Gipc1, PDZ domain-containing protein GIPC1 in Rattus norvegicus

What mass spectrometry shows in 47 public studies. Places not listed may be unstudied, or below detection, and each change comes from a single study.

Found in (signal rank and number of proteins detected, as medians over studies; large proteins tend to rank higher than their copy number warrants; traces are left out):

- cerebellar white matter; #1200 of 4900 (1 study)
- visual cortex; #800 of 1900 (1 study)
- NR8383 macrophages; #680 of 1300 (1 study)
- kidney tubules; #1600 of 5900 (1 study)
- glomerulus; #1600 of 6200 (1 study)
- NR8383 cells; #1300 of 3700 (2 studies, 900 to 1700)
- urine; #1000 of 1900 (1 study)
- cerebellum molecular layer; #1800 of 5100 (1 study)
- trigeminal ganglion; #1800 of 4800 (1 study)
- cardiac fibroblasts; #1400 of 2800 (1 study)
- cardiomyocytes; #1900 of 4000 (3 studies, 1700 to 2800)
- brain; #1800 of 3400 (4 studies, 1700 to 2800)
- kidney; #2600 of 7300 (3 studies, 2400 to 3200)
- oligodendrocyte precursor cells; #1800 of 3400 (1 study)
- spinal cord; #2400 of 5500 (4 studies, 1400 to 3000)
- primitive heart tube; #2700 of 7100 (1 study)
- PC12 cells; #1900 of 3600 (3 studies, 990 to 2100)
- lung; #3100 of 7600 (2 studies, 2600 to 3500)
- heart primordium; #3000 of 7200 (1 study)
- frontal cortex; #2700 of 5800 (2 studies, 2400 to 3100)
- medial amygdala; #2400 of 4500 (1 study)
- cultured neuronal cells; #2800 of 6300 (1 study)
- hippocampus; #2500 of 4800 (5 studies, 1600 to 2900)
- liver; #2700 of 5300 (2 studies, 2300 to 3000)
- bone marrow mesenchymal stromal cells; #3400 of 7300 (1 study)
- INS-1 832/13 cells; #2200 of 3200 (1 study)
- thymus; #2500 of 3800 (1 study)
- cortical neurons; #2900 of 4700 (1 study)
- neurointermediate lobe of pituitary; #3900 of 7400 (2 studies, 3700 to 4100)
- nucleus accumbens; #3500 of 5900 (2 studies, 3000 to 4000)
- left ventricle; #3400 of 5400 (1 study)
- right ventricle; #3400 of 5300 (1 study)
- heart; #3800 of 6500 (2 studies, 3200 to 4400)
- left atrium; #3600 of 5600 (1 study)
- right atrium; #3700 of 5700 (1 study)
- INS-1E cells; #6100 of 10000 (1 study)

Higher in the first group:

- ZSF1 obese HFpEF vs WKY control, in liver of rats: 2.2-fold (n=5)

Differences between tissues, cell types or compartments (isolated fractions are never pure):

- cardiac fibroblasts vs cardiomyocytes, in Rattus norvegicus: 1.7-fold higher (n=3)
- cytoplasm vs total lysate, in Rattus norvegicus INS-1E cells: 1.9-fold higher (n=3)